yebC, Probable transcriptional regulatory protein YebC in Escherichia coli

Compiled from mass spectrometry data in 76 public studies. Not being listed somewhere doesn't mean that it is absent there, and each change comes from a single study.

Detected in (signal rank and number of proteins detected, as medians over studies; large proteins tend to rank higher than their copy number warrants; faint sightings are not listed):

• cultured cells (Escherichia coli with Escherichia virus T7); #250 of 2700 (1 study)
• cultured cells (Escherichia coli with Escherichia phage hildybeyeler); #380 of 2400 (1 study)
• adhered cells; #300 of 1000 (1 study)
• cultured cells; #380 of 1600 (68 studies, middle half 280 to 510)
• cultured cells (Escherichia coli with Piromyces finnis); #470 of 1600 (1 study)
• biofilm; #570 of 2100 (2 studies, 540 to 600)
• cultured cells (Escherichia coli with Eggerthella lenta); #500 of 1300 (1 study)
• SNU-C5 cells (Homo sapiens with Escherichia coli); #3900 of 9100 (1 study)

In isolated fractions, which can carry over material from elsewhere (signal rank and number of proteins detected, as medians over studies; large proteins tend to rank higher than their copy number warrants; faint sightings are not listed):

• cultured cells, OOPS interphase; #160 of 1100 (1 study)
• cultured cells, Tris-soluble fraction; #200 of 830 (1 study)
• cultured cells, soluble fraction; #440 of 2100 (1 study)
• cultured cells, protein aggregates; #620 of 2400 (1 study)

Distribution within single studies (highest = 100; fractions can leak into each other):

• fractions of cultured cells: Tris-soluble fraction 100

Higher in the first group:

• Escherichia coli K-12 cells growing in LB; 90 min outgrowth vs stationary phase (0 min): 4.9× (n=2)
• human SNU-C5 colorectal cancer cells; EPEC-1 infection (2 h) vs uninfected: 36× (n=2)
• human SNU-C5 colorectal cancer cells; EPEC-2 infection (2 h) vs uninfected: 30× (n=2)
• human SNU-C5 colorectal cancer cells; EPEC-1 TirAA infection (2 h) vs uninfected: 44× (n=2)

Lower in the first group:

• Escherichia coli W3110 Δrha cells carrying a rhamnose-inducible expression vector, grown in LB; periplasmic hGH production (DsbA signal peptide) vs empty vector: 3.9× (n=3)
• Escherichia coli W3110 Δrha cells carrying a rhamnose-inducible expression vector, grown in LB; periplasmic hGH production (Hbp signal peptide) vs empty vector: 3.7× (n=3)
• Escherichia coli W3110 Δrha cells carrying a rhamnose-inducible expression vector, grown in LB; periplasmic hGH production (OmpA signal peptide) vs empty vector: 3.2× (n=3)
• Escherichia coli W3110 Δrha cells carrying a rhamnose-inducible expression vector, grown in LB; periplasmic hGH production (PhoA signal peptide) vs empty vector: 9.4× (n=3)
• engineered formatotrophic Escherichia coli K4 strains carrying the mevalonate pathway plasmid; evolved K4Me1 vs K4e parental strain, during mevalonate production: 2× (n=4)

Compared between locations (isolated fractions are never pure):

• Escherichia coli cultured cells; outer membrane vesicles vs parent whole bacteria: 2.6× lower (n=3)